## Ras-associated and pleckstrin homology domains-containing protein 1 (RAPH1) in Homo sapiens (entries 1 to 274 of 549)

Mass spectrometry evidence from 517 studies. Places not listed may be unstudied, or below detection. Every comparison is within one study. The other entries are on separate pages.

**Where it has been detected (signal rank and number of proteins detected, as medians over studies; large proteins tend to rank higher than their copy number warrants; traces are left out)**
SK-MEL-28 cells — #600 of 11000 (1 study)
macrophages — #370 of 3900 (1 study)
LM2 cells — #650 of 7400 (1 study)
fibroblasts (Homo sapiens with Murine respirovirus) — #660 of 7300 (1 study)
mesenchymal stem cells — #690 of 6900 (2 studies, 330 to 1100)
soleus muscle — #800 of 5800 (1 study)
HFFF-TERT fibroblasts (Homo sapiens with Human betaherpesvirus 5) — #920 of 7000 (2 studies, 630 to 1200)
fibroblasts (Homo sapiens with human cytomegalovirus) — #910 of 6600 (1 study)
iPSC-derived astrocytes (Homo sapiens with JC polyomavirus) — #980 of 7600 (1 study)
ABC-1 cells — #660 of 3300 (1 study)
renal proximal tubular epithelial cells (Homo sapiens with BK polyomavirus) — #990 of 7500 (1 study)
osteoblasts — #970 of 7100 (1 study)
renal proximal tubular epithelial cells — #1000 of 7500 (1 study)
bone marrow mesenchymal stromal cells — #930 of 4800 (2 studies, 590 to 1300)
luminal progenitor cells — #1100 of 5800 (1 study)
hTERT RPE-1 cells — #1200 of 7100 (3 studies, 1000 to 1500)
glioblastoma cells — #1300 of 8700 (2 studies, 1100 to 1600)
SW1990 cells — #1200 of 7000 (1 study)
GSC456 glioblastoma stem cells — #1200 of 7000 (1 study)
valve interstitial cells — #1400 of 7600 (1 study)
mammary epithelial and breast cancer cell lines — #1100 of 4300 (1 study)
urothelial cells — #1500 of 7500 (1 study)
urothelial cells (Homo sapiens with BK polyomavirus) — #1600 of 7500 (1 study)
synovial membrane — #1500 of 7000 (1 study)
aortic valve — #1200 of 3800 (1 study)
articular chondrocytes — #1600 of 7200 (1 study)
triple-negative breast cancer cells — #910 of 2300 (1 study)
synovial fibroblasts — #1200 of 4100 (2 studies)
U-87 MG cells — #1700 of 7900 (2 studies, 1500 to 1900)
MD55A3 cells — #1700 of 7700 (1 study)
HLE-B3 cells — #1300 of 4600 (1 study)
Hs 578T cells — #1500 of 5500 (1 study)
bone marrow mesenchymal stem cells — #1500 of 5500 (2 studies, 790 to 2200)
spleen — #1200 of 3200 (1 study)
U251 cells — #1700 of 6600 (2 studies, 1500 to 2000)
hepatic stellate cells — #1700 of 6400 (1 study)
iPSC-derived neuronal cells — #1900 of 7600 (1 study)
MRC-5 cells — #1700 of 5900 (1 study)
myoblasts — #1100 of 2700 (2 studies, 950 to 1300)
MEL202 R625G-DEG cells — #1900 of 7900 (1 study)
AC16 cells (Homo sapiens with Severe acute respiratory syndrome coronavirus 2) — #1400 of 4400 (1 study)
mesangial cells — #1800 of 6800 (1 study)
metastatic pancreatic ductal adenocarcinoma tumor — #1800 of 7000 (1 study)
MRC-5 cells (Homo sapiens with Simian adenovirus Y25 with Severe acute respiratory syndrome coronavirus 2) — #1700 of 5900 (1 study)
HFFF2 cells (Homo sapiens with Human betaherpesvirus 5) — #1900 of 6800 (1 study)
induced neurons — #1900 of 6700 (4 studies, 1300 to 3100)
intestinal organoids — #780 of 1200 (2 studies, 490 to 1100)
myoblasts (Homo sapiens with Zika virus) — #1300 of 3300 (1 study)
dental pulp stem cells — #1500 of 4400 (1 study)
prefrontal cortex — #2100 of 8500 (1 study)
HFFF-TERT fibroblasts — #1900 of 6900 (2 studies, 1100 to 2800)
midbrain organoids — #1800 of 6300 (1 study)
kidney tubular epithelial cells — #2200 of 9200 (1 study)
HPAC cells — #1800 of 6100 (1 study)
HFFF-TERT fibroblasts (Homo sapiens with Vaccinia virus) — #2000 of 6900 (2 studies, 1100 to 2800)
bone marrow stromal cells — #1300 of 2800 (2 studies, 820 to 1700)
endothelial colony forming cells — #2200 of 8300 (1 study)
DKFZ-BT66 cells — #1800 of 5700 (1 study)
MDA-MB-231 cells — #1700 of 4900 (29 studies, middle half 1400 to 2100)
LX-2 cells — #2100 of 7300 (2 studies, 1600 to 2600)
RERF-LC-KJ cells — #1400 of 3300 (1 study)
1BR3-hTERT cells — #2200 of 7400 (1 study)
cancer-associated fibroblasts — #2000 of 6400 (1 study)
skeletal muscle myotubes — #1500 of 3300 (1 study)
ARPE-19 cells — #2100 of 6600 (2 studies, 1400 to 2700)
SK-MEL-239 cells — #1800 of 4700 (1 study)
SNU-387 cells — #2000 of 6300 (2 studies, 1900 to 2200)
MDA-MB-468 cells — #2000 of 6200 (4 studies, 1700 to 2900)
iPSC-derived neural cells — #2400 of 8300 (1 study)
meibomian gland carcinoma cells — #1600 of 3800 (1 study)
lung — #2400 of 8800 (3 studies, 1800 to 3100)
liver sinusoidal endothelial cells — #2200 of 6800 (1 study)
1321N1 cells — #2700 of 11000 (1 study)
cancer cell lines — #2100 of 6600 (1 study)
hippocampal graft (Homo sapiens with Mus musculus) — #2300 of 7600 (1 study)
cultured breast cell line — #2200 of 6900 (1 study)
cerebral cortex — #2000 of 5600 (1 study)
dermal lymphatic endothelial cells — #1900 of 4600 (1 study)
osteosarcoma cells — #2300 of 7100 (1 study)
Calu-3 cells (Homo sapiens with Severe acute respiratory syndrome coronavirus 2) — #2400 of 7400 (4 studies, 1600 to 3700)
KGN cells — #1800 of 4100 (3 studies, 1400 to 1900)
ES-2 cells — #1900 of 4800 (1 study)
primary hepatocytes — #2100 of 5400 (2 studies, 940 to 3200)
MFM223 and MDA-MB-231 cells — #2300 of 6900 (1 study)
A549 cells (Homo sapiens with Simian adenovirus Y25 with Severe acute respiratory syndrome coronavirus 2) — #2300 of 6400 (1 study)
DKFZ-BT40 cells — #2100 of 5600 (1 study)
RPE1 cells — #1800 of 3800 (4 studies, 1000 to 2100)
giant cell tumor of bone cells — #2400 of 7000 (1 study)
placenta barrier model — #2400 of 7000 (1 study)
MIA PaCa-2 cells — #2200 of 6100 (9 studies, middle half 1800 to 2600)
cardiac endothelial cells — #2600 of 8400 (1 study)
LM3 cells — #2100 of 5300 (1 study)
aortic endothelial cells — #2700 of 8600 (1 study)
bronchial epithelial cells (Homo sapiens with Severe acute respiratory syndrome coronavirus 2) — #2100 of 5400 (1 study)
iPSC-derived microglia — #2400 of 6700 (2 studies, 1600 to 3300)
podocytes — #1600 of 2900 (1 study)
SK-OV-3 cells — #1900 of 4400 (2 studies, 1700 to 2200)
white matter — #2400 of 6900 (1 study)
H441 cells — #2600 of 7700 (2 studies, 2200 to 3000)
aortic smooth muscle cells — #2200 of 5300 (1 study)
skin fibroblasts — #2000 of 4400 (7 studies, 960 to 2700)
SiHa cells (Homo sapiens with Human papillomavirus type 16) — #1900 of 3900 (1 study)
cortical organoids — #2200 of 5500 (2 studies, 1600 to 2800)
ERα-CALUX cells — #2100 of 4700 (1 study)
granulosa cells — #2300 of 5700 (1 study)
fibroblasts — #2500 of 6800 (5 studies, 680 to 4500)
liver spheroids — #2300 of 5900 (1 study)
iPSC-derived endothelial cells — #2500 of 6700 (1 study)
A-498 cells — #2600 of 7400 (1 study)
bone marrow mesenchymal progenitor cells — #1800 of 3500 (1 study)
Huh7 cells (Homo sapiens with MERS coronavirus) — #2500 of 6900 (1 study)
SKOV3-IP1 cells — #2500 of 6300 (1 study)
cholangiocytes — #2700 of 7500 (1 study)
UPMM2 cells — #1700 of 3000 (1 study)
lung endothelial cells — #2900 of 8500 (1 study)
liver endothelial cells — #2900 of 8400 (1 study)
dermal fibroblasts — #2400 of 5700 (6 studies, 1500 to 3200)
coronary artery smooth muscle cells — #1900 of 3600 (2 studies, 1700 to 2100)
foreskin fibroblasts — #2700 of 7200 (1 study)
MO3.13 cells — #1800 of 3100 (1 study)
coronary artery endothelial cells — #2200 of 4800 (2 studies, 1800 to 2600)
pancreatic islets — #2300 of 5200 (2 studies, 1100 to 3600)
bronchial epithelial cells (Homo sapiens with Severe acute respiratory syndrome-related coronavirus) — #2400 of 5400 (1 study)
cervical squamous cell carcinoma cells — #2600 of 6300 (1 study)
kidney endothelial cells — #3000 of 8500 (1 study)
D283 Med cells — #3200 of 9600 (1 study)
iPSC-derived neurons — #2800 of 7500 (4 studies, 1600 to 5300)
NCI-H660 cells — #3200 of 9500 (1 study)
A549-ACE2 cells (Homo sapiens with Severe acute respiratory syndrome-related coronavirus) — #2500 of 5700 (1 study)
BT-20 cells — #3000 of 8100 (1 study)
mature monocyte-derived dendritic cells — #2000 of 3800 (1 study)
SNU-C5 cells (Homo sapiens with Escherichia coli) — #3200 of 9100 (1 study)
AsPC-1 cells — #2700 of 6700 (1 study)
monocyte-derived macrophages — #2400 of 5000 (2 studies, 2100 to 2700)
A549 cells (Homo sapiens with Influenza A virus) — #3200 of 8800 (2 studies, 1300 to 5000)
OVCAR-8 cells — #2700 of 6300 (2 studies, 1800 to 3600)
pericytes (Homo sapiens with Human immunodeficiency virus 1 with Severe acute respiratory syndrome coronavirus 2) — #2700 of 6500 (1 study)
liver — #2400 of 5000 (12 studies, middle half 2100 to 2800)
umbilical vein endothelial cells — #2600 of 5900 (3 studies, 2000 to 3200)
Panc 10.05 cells — #2500 of 5500 (1 study)
LS180 cells — #3600 of 11000 (1 study)
CaOV3 cells — #2400 of 5000 (1 study)
lung tumor — #2600 of 5700 (4 studies, 1500 to 2900)
pericytes — #2800 of 6500 (1 study)
hepatocytes — #2200 of 4300 (6 studies, 1700 to 3000)
SNU-423 cells — #2800 of 6600 (1 study)
myotubes — #2000 of 3500 (2 studies, 910 to 3200)
AC16 cells — #2800 of 6500 (2 studies, 2600 to 3000)
fibroblasts (Homo sapiens with Human betaherpesvirus 5) — #2900 of 6900 (1 study)
MDA-MB-231-LM2 cells — #2600 of 5600 (1 study)
SNU-C5 cells — #3100 of 8000 (1 study)
Calu-3 cells — #3000 of 7400 (2 studies, 2100 to 3900)
SCC13 cells — #2300 of 4400 (1 study)
iPSC-derived cortical neurons — #2600 of 5500 (2 studies, 920 to 4300)
glioma stem cells — #3000 of 7000 (3 studies, 2300 to 5700)
bronchial epithelial cells — #2600 of 5500 (1 study)
brain endothelial cells — #3300 of 8500 (1 study)
cartilage chondrocytes — #2000 of 3100 (1 study)
pericytes (Homo sapiens with Severe acute respiratory syndrome coronavirus 2) — #2900 of 6500 (1 study)
A549-hACE2 cells — #3000 of 6700 (1 study)
dermal microvascular endothelial cells — #3000 of 6700 (2 studies, 2400 to 3500)
iPSC-derived astrocytes — #3000 of 6900 (3 studies, 2300 to 4600)
iPSC-derived macrophages — #3100 of 7200 (2 studies, 580 to 5600)
mature monocyte-derived dendritic cells (Homo sapiens with human herpesvirus 1) — #2200 of 3800 (1 study)
A549-ACE2 cells (Homo sapiens with Severe acute respiratory syndrome coronavirus 2) — #2800 of 6000 (2 studies, 2600 to 3000)
Caco-2 cells (Homo sapiens with Severe acute respiratory syndrome coronavirus 2) — #2600 of 5100 (4 studies, 1500 to 3600)
microglia — #3100 of 7200 (1 study)
HFFF-TERT fibroblasts (Homo sapiens with human cytomegalovirus) — #2800 of 5800 (1 study)
lentoid bodies — #3400 of 8700 (1 study)
RCC4 cells — #2900 of 6300 (1 study)
SK-MEL-2 cells — #3000 of 6600 (1 study)
GAMG cells — #3100 of 7000 (2 studies, 3100 to 3200)
hippocampus — #2400 of 4200 (3 studies, 2300 to 3400)
A549-ACE2 cells — #2900 of 6000 (2 studies, 2700 to 3100)
HFFF2 cells — #3100 of 6700 (1 study)
A549-hACE2 cells (Homo sapiens with Severe acute respiratory syndrome coronavirus 2) — #3100 of 6700 (1 study)
esophagus — #2900 of 6000 (1 study)
Caco-2 cells — #2600 of 4900 (6 studies, 630 to 4000)
KCNR cells — #3500 of 8700 (1 study)
monocyte-derived mature dendritic cells (Homo sapiens with Human alphaherpesvirus 2) — #2400 of 3900 (1 study)
monocyte-derived mature dendritic cells — #2400 of 3900 (1 study)
BJ-5ta cells — #3100 of 6400 (1 study)
MCF10A cells — #3300 of 7300 (4 studies, 3200 to 4000)
HUVEC — #3100 of 6500 (5 studies, 2300 to 4600)
astrocytes — #2600 of 4800 (2 studies, 2600 to 2700)
Ewing sarcoma cells — #3300 of 7300 (1 study)
motor cortex — #2100 of 3000 (1 study)
BT40 cells — #2600 of 4600 (1 study)
SK-BR-3 cells — #2900 of 5700 (2 studies, 2400 to 3400)
cerebral organoids — #3400 of 7500 (3 studies, 3000 to 3900)
SUM159PT cells — #3000 of 6000 (4 studies, 1200 to 3800)
HCCLM3 cells — #3000 of 5800 (1 study)
blood outgrowth endothelial cells — #3600 of 8300 (1 study)
BT-549 cells — #3300 of 7200 (2 studies, 2300 to 4400)
pancreatic neuroendocrine neoplasm — #3300 of 7000 (1 study)
intestinal epithelial cell monolayers — #2900 of 5500 (1 study)
Tig120 fibroblasts — #2300 of 3500 (1 study)
T24 cells — #3000 of 5700 (3 studies, 1300 to 5100)
mature monocyte-derived dendritic cells (Homo sapiens with human herpesvirus 2) — #2400 of 3800 (1 study)
embryonic stem cells — #3800 of 9300 (2 studies, 3500 to 4200)
thoracic aorta — #3300 of 6800 (1 study)
BeWo b30 cells — #2300 of 3300 (1 study)
SaOS-2 cells — #3300 of 7000 (1 study)
monocyte-derived mature dendritic cells (Homo sapiens with Human alphaherpesvirus 1) — #2500 of 3900 (1 study)
skin — #2400 of 3400 (3 studies, 1500 to 3600)
U2OS cells — #3500 of 7500 (8 studies, middle half 3100 to 4100)
breast tumor — #3300 of 6700 (1 study)
heart left ventricle — #3300 of 6800 (2 studies, 3100 to 3600)
cardiac organoids — #3300 of 6600 (1 study)
pancreatic tumor — #3700 of 8200 (2 studies, 2900 to 4500)
PSN1 cells — #3800 of 8900 (1 study)
NB1 cells — #3700 of 8300 (2 studies, 3000 to 4400)
pleura — #3000 of 5500 (1 study)
MAST109 cells — #3800 of 8700 (1 study)
iPSC-derived midbrain dopaminergic neurons — #3400 of 6800 (2 studies, 2200 to 4500)
MCF-7 cells — #3500 of 7400 (11 studies, middle half 1900 to 4600)
astrocytes (Homo sapiens with Severe acute respiratory syndrome coronavirus 2) — #3100 of 5600 (1 study)
A375 cells — #3500 of 7100 (6 studies, 2200 to 4500)
endothelial cells — #2700 of 4300 (1 study)
pancreatic duct-like organoids — #2600 of 3900 (1 study)
brain microvascular endothelial cells — #3000 of 5300 (3 studies, 1700 to 3200)
skeletal muscle — #3000 of 5100 (1 study)
astrocytes (Homo sapiens with Human immunodeficiency virus 1 with Severe acute respiratory syndrome coronavirus 2) — #3100 of 5600 (1 study)
Mast97 cells — #4000 of 8700 (1 study)
A549 cells — #3600 of 7100 (16 studies, middle half 3000 to 4400)
LS1034 cells — #3800 of 7900 (1 study)
intestinal organoid monolayers (Homo sapiens with microbial community) — #3400 of 6300 (1 study)
TIG-3 cells — #3500 of 6700 (1 study)
ovarian clear cell carcinoma cells — #3300 of 6100 (1 study)
iPSC-derived myoblasts — #3300 of 5700 (1 study)
LNCaP cells — #4100 of 8800 (1 study)
pancreatic stroma — #3200 of 5300 (1 study)
NCI-H1568 cells — #3700 of 7200 (1 study)
breast — #3400 of 5900 (1 study)
colorectal tumor — #4400 of 10000 (1 study)
MM.1S cells — #3900 of 7600 (2 studies, 3500 to 4300)
Huh7 cells — #4000 of 8200 (5 studies, 2900 to 4600)
HEK293T cells — #3800 of 7200 (15 studies, middle half 3200 to 4700)
Flp-In T-REx 293 cells — #4100 of 8300 (1 study)
DU145 cells — #3500 of 6200 (2 studies, 3200 to 3900)
Panc-1 cells — #3800 of 7200 (4 studies, 2900 to 4800)
HUVEC-CS cells — #3500 of 5900 (1 study)
HCT116 cells — #4000 of 8000 (6 studies, 2800 to 5700)
DLD-1 cells — #4000 of 7800 (4 studies, 1700 to 4600)
embryoid bodies — #3800 of 7200 (1 study)
HT-1080 cells — #4200 of 8500 (2 studies, 3900 to 4500)
SH-SY5Y cells — #4100 of 8000 (10 studies, middle half 3600 to 4600)
cultured adipocytes — #3500 of 6000 (1 study)
kidney tubulointerstitium — #3800 of 6800 (1 study)
K029A cells — #3700 of 6600 (1 study)
BT-474 cells — #4000 of 7700 (2 studies, 3400 to 4700)
Huh1 cells — #3600 of 5900 (2 studies, 1900 to 5200)
retinal pigment epithelium — #4000 of 7100 (1 study)
A549 cells (Homo sapiens with Influenza B virus) — #3400 of 5300 (1 study)
HAP1 cells — #4100 of 7400 (4 studies, 1900 to 4600)
NCI-H292 cells — #3700 of 6000 (1 study)
SCaBER cells — #3500 of 5400 (1 study)
HFF-1 cells (Homo sapiens with Human betaherpesvirus 5) — #3400 of 5100 (1 study)
prostate cancer cells — #4700 of 9600 (1 study)
exocrine pancreas parenchyma — #3700 of 5900 (1 study)
IGROV1 cells — #3400 of 5200 (1 study)
induced pluripotent stem cells — #4200 of 7800 (5 studies, 3300 to 5000)
GP2d cells — #3800 of 6200 (1 study)
gingival fibroblasts (Homo sapiens with Human alphaherpesvirus 1) — #3500 of 5200 (1 study)
T-REx-293 cells — #3500 of 5200 (1 study)
H4 cells — #3400 of 5100 (1 study)
prostate cancer organoids — #4100 of 7100 (1 study)
NCI-H2030 cells — #3400 of 5000 (1 study)
colorectal cancer organoids — #3800 of 6300 (2 studies, 3800 to 3900)
neural stem cells — #4400 of 8400 (2 studies, 4300 to 4600)
iPSC-derived cardiomyocytes — #4500 of 8800 (2 studies, 2800 to 6200)
Flp-In 293 cells — #4200 of 7700 (1 study)
NCI-H929 cells — #4500 of 8500 (1 study)
iPSC-derived retinal pigment epithelium — #4200 of 7600 (1 study)